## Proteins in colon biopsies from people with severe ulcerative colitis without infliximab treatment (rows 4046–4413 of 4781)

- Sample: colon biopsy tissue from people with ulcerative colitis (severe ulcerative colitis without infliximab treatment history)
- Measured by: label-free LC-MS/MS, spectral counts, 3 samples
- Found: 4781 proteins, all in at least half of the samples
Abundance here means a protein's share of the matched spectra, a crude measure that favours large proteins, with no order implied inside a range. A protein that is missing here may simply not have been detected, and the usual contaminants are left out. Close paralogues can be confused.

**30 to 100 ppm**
- ABCF1
- ABCF2
- ABI2
- ADAM9
- ADAMDEC1
- ADD2
- ADH1C
- ADIRF
- AGBL1
- AGO2
- AGTPBP1
- AHR
- AIFM2
- AKAP8
- ALPI
- ANK3
- AP1M2
- ARHGAP12
- ARID1B
- ARMC1
- ARRDC1
- ASB9
- ASH1L
- ATE1
- ATF7
- ATN1
- ATP5MG
- ATP6AP2
- ATXN3
- AXL
- BAG1
- BCAP29
- BCR
- BOLA3
- BTD
- C10orf62
- C14orf119
- C16orf54
- C1QA
- C1QC
- C5AR1
- C5orf24
- CAP2
- CASC3
- CAV2
- CBX1
- CCDC43
- CCL5
- CD200
- CD276
- CD58
- CDC16
- CDC34
- CDC40
- CDC42EP4
- CDK1
- CGREF1
- CHCHD2
- CHCHD7
- CHUK
- CIAO3
- CISD1
- CLASP2
- CLMN
- CLPTM1
- CLYBL
- CNNM3
- COA5
- COG3
- COG5
- COG6
- COG8
- COQ8A
- COX17
- CRADD
- CRTAC1
- CRTC3
- CUL4A
- CUTC
- CYBC1
- CYP20A1
- CYP4F3
- DAD1
- DAGLB
- DAPK1
- DEFA3
- DERL3
- DESI1
- DHRS7B
- DHX29
- DIDO1
- DKC1
- DMXL2
- DNAJC7
- DNLZ
- DPM3
- DR1
- DRAP1
- DRG2
- DTD1
- DTNBP1
- EBP
- EEF2K
- EEPD1
- EHHADH
- EIF1AY
- EIF4E3
- ELAPOR1
- ELP2
- EMC1
- EMC4
- ENPEP
- ENPP7
- EPHB4
- ERBB2
- ERG
- FAM168A
- FAM83H
- FAM98A
- FBXL8
- FBXO7
- FCRL5
- FCSK
- FDX2
- FETUB
- FGL1
- FLT1
- FOLH1
- FOXK2
- FRMD8
- FXR2
- GATAD2B
- GATC
- GBP4
- GCFC2
- GDPD3
- GFER
- GFM2
- GID8
- GINS3
- GIT1
- GLMP
- GLTP
- GMPR
- GNG11
- GNG5B
- GNL3
- GOLGA7
- GPC6
- GPCPD1
- GPLD1
- GSKIP
- H1-0
- HACD3
- HDAC2
- HDAC4
- HEXIM1
- HLA-H
- HMCES
- HMGN1
- HMGN5
- HSD11B2
- HSPB7
- HTATSF1
- HYDIN
- IGHV3-7
- IGLV1-47
- IGLV3-10
- IL1RAP
- IRAK3
- ITFG1
- ITM2B
- ITPKB
- JAG1
- KIAA0930
- L3HYPDH
- LDAH
- LHPP
- LIG1
- LILRB4
- LIMD2
- LIX1L
- LOX
- LOXL1
- LPA
- LPIN1
- LYRM7
- MACROD1
- MAGED2
- MAP2K3
- MAP2K6
- MAP4K1
- MBP
- MED4
- MEF2D
- MIER1
- MMGT1
- MMP12
- MOB4
- MORF4L1
- MOV10
- MPC2
- MPDU1
- MRPL28
- MRPL41
- MRPL55
- MRRF
- MRTFB
- MS4A1
- MSH2
- MTHFS
- MVK
- NACC1
- NCOA6
- NDUFA11
- NDUFAF1
- NDUFAF5
- NECAP1
- NEK7
- NELFCD
- NGFR
- NGLY1
- NHLRC3
- NISCH
- NOP10
- NRBF2
- NUDCD3
- NXF1
- NXN
- OARD1
- OGA
- OSBPL1A
- OXSM
- PALMD
- PAM
- PDCL3
- PHC2
- PHF6
- PHKA2
- PI16
- PID1
- PIK3R4
- PITPNM1
- PKN2
- PLA2G1B
- PLAT
- PLEKHA7
- PNPLA6
- POLR1G
- POLR2F
- POLR2G
- POU2F1
- PPIE
- PPL
- PPP1CA
- PPT2
- PREB
- PRPF6
- PRR15
- PRXL2A
- PSME3IP1
- PTP4A1
- PTPN18
- PTPRCAP
- PTPRM
- QPCTL
- QRICH1
- QTRT2
- RAB11FIP5
- RAB22A
- RAB29
- RAB34
- RAB35
- RAB43
- RAC1
- RANGRF
- RAP2A
- RASA3
- RBM45
- RBM7
- REG3A
- RELL1
- RGS19
- RHAG
- RHOB
- RILPL1
- RMDN3
- RNASE4
- RNF31
- RPL32
- RPL35
- RPP25L
- RPP30
- RPTOR
- RRAS2
- RRP15
- RUNX3
- RWDD4
- SCAMP2
- SCAMP3
- SCO1
- SEC62
- SETD1A
- SF3B3
- SGCE
- SLAMF7
- SLC25A6
- SLC30A7
- SLC7A5
- SMARCB1
- SMC3
- SMPD1
- SNRPE
- SNX17
- SOAT1
- SPECC1
- SPG21
- SSBP2
- SSNA1
- SSRP1
- STAU2
- STK26
- STK38L
- STRIP1
- STT3B
- STX17
- STXBP5
- SUGP1
- SUOX
- SUPT6H
- SVEP1
- TAX1BP1
- TBC1D10B
- TBC1D22A
- TBC1D9B
- TBCD
- TCEAL4
- TCF25
- TDP2
- TIA1
- TJAP1
- TMA7
- TMED8
- TMEM119
- TMEM30B
- TMT1A
- TOR1AIP2
- TRIM26
- TRPV2
- TTC4
- UBE2G2
- UBE3C
- UBE4B
- UBL7
- UPF3B
- USF2
- VAT1L
- VPS39
- VPS53
- VRK1
- WDR11
- WDR45B
- WDR5
- WDR7
- WIPI2
- ZBTB7A
- ZBTB8OS
- ZNF428